**Coq10b (Coenzyme Q-binding protein COQ10 homolog B, mitochondrial), Mus musculus**

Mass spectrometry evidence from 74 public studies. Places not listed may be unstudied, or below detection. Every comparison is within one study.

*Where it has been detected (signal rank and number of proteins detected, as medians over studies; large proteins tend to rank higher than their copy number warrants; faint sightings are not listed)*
  MIN6 cells  rank 1500 of 8300 (1 study)
  left ventricle  rank 1300 of 5000 (2 studies, 920 to 1600)
  soleus muscle  rank 1500 of 4800 (3 studies, 1300 to 1700)
  heart  rank 1500 of 4800 (8 studies, middle half 840 to 2400)
  adipose tissue  rank 2000 of 6500 (1 study)
  cardiomyocytes  rank 2000 of 5500 (3 studies, 440 to 3400)
  kidney tubules  rank 2300 of 6100 (2 studies, 1900 to 2700)
  brown adipose tissue  rank 2300 of 5300 (6 studies, 1000 to 2500)
  subcutaneous adipose tissue  rank 3600 of 8700 (1 study)
  heart left ventricle  rank 2900 of 4200 (3 studies, 650 to 3300)
  liver  rank 3700 of 6400 (17 studies, middle half 3100 to 4400)
  embryonic fibroblasts  rank 4100 of 7800 (2 studies, 2000 to 6200)
  kidney  rank 3700 of 5900 (12 studies, middle half 3200 to 4000)
  hepatocytes  rank 4200 of 7100 (2 studies, 3400 to 5100)
  visceral adipose tissue  rank 4900 of 8700 (1 study)
  spleen  rank 5000 of 8600 (2 studies, 4400 to 5700)
  lung  rank 5400 of 9400 (2 studies, 5400 to 5500)
  stomach  rank 4700 of 7100 (1 study)
  colon  rank 5600 of 9400 (2 studies, 5400 to 5700)
  kidney glomerulus  rank 5500 of 8800 (1 study)
  thoracic aorta  rank 5300 of 7900 (1 study)
  spinal cord macrophages  rank 5700 of 8400 (1 study)
  hepatoma cells  rank 6000 of 8600 (1 study)

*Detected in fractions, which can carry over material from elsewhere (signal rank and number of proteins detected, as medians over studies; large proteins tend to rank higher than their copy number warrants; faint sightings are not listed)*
  heart, mitochondria  rank 600 of 3000 (1 study)

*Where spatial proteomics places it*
  mitochondrion  liver

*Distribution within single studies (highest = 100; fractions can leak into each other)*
  kidney 100, liver 47, brain 17

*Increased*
  B cells purified from lymph nodes of adult C57BL/6 mice; anti-CD40 + IL-4 (40 h) vs naive: quantified only in CD40 + IL-4 (n=3)
  B cells purified from lymph nodes of adult C57BL/6 mice; anti-IgM (40 h) vs naive: quantified only in IgM (n=3)
  B cells purified from lymph nodes of adult C57BL/6 mice; anti-IgM + anti-CD40 (40 h) vs naive: quantified only in IgM + CD40 (n=3)
  B cells purified from lymph nodes of adult C57BL/6 mice; anti-IgM + anti-CD40 + IL-4 (40 h) vs naive: quantified only in IgM + CD40 + IL-4 (n=3)
  B cells purified from lymph nodes of adult C57BL/6 mice; anti-IgM + IL-4 (40 h) vs naive: quantified only in IgM + IL-4 (n=3)
  brown adipose tissue of mice; Emc3 knockout vs floxed control: 2× (n=3)
  immortalized mouse embryonic fibroblasts; Lonp1 siRNA knockdown (48 h) vs non-targeting siRNA: quantified only in LONP1 KD (n=3)
  immortalized mouse embryonic fibroblasts; Clpp knockout plus Lonp1 knockdown vs control: quantified only in CLPP KO + LONP1 KD (n=3)
  immortalized mouse embryonic fibroblasts; Lonp1 siRNA knockdown vs non-targeting siRNA, both in Clpp knockout cells: quantified only in CLPP KO + LONP1 KD (n=3)
  kidney of C57BL/6J mice; 4 weeks vs 1 week of age: quantified only in 4 weeks (n=10)
  liver of mice; liver-specific Lonp1 knockout vs wild type: 4.7× (n=3)
  back skin of adult mice; cligosiban vs vehicle gel, both with imiquimod: 1.6× (n=6)
  back skin of adult mice; anti-IL-17RA antibody vs vehicle gel, both with imiquimod: 1.6× (n=6)
  subcutaneous white adipose tissue of male C57BL/6J mice; cold (5 °C) vs thermoneutral (30 °C), 3 weeks: 1.7× (n=5)

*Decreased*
  kidney of adult mice; unilateral ureteral obstruction vs sham operation: quantified only in Sham (n=5)
  cytoplasmic fraction of livers from 3-month-old C57BL/6 mice; p62 T352A knock-in vs p62 wild type, both with hepatocyte Atg7 knockout: 2.7×
  right ventricle of mice; Pkp2 conditional knockout vs control: 1.9× (n=5)
  right ventricle of adult mice; chronic hypoxia vs standard chow diet (normoxia): 3.2× (n=4)
  right ventricle of adult mice; chronic hypoxia added to high-fat diet and L-NAME vs high-fat diet and L-NAME alone: 1.9× (n=5)

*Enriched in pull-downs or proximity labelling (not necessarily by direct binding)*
  biotin-phenol proximity-labeled streptavidin pull-downs from AAV-infected primary mouse cortical neurons; APEX2-CDK3 proximity labeling vs control AAV: quantified only in APEX2-CDK3 (n=3)

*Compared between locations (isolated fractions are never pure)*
  Mus musculus; kidney vs brain: 5.8× higher (n=2)
  Mus musculus nuclear extract; kidney vs liver, ZT4: 3× higher (n=3)
  Mus musculus nuclear extract; kidney vs liver, ZT7: 1.9× higher (n=3)
  Mus musculus nuclear extract; kidney vs liver, ZT10: 3.3× higher (n=3)